**Probable L-ascorbate peroxidase 7, chloroplastic (APX7) in Oryza sativa**

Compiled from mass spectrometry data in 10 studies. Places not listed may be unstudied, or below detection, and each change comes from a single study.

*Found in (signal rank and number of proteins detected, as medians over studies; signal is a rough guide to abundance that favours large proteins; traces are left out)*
• cultured cells: #78 of 1900 (1 study)
• seedling: #320 of 4200 (1 study)
• shoot: #730 of 4300 (1 study)
• shoot (Oryza sativa with Rhizoctonia solani): #850 of 4300 (1 study)
• leaf: #1700 of 6800 (6 studies, 750 to 4700)
• anther: #1400 of 2000 (1 study)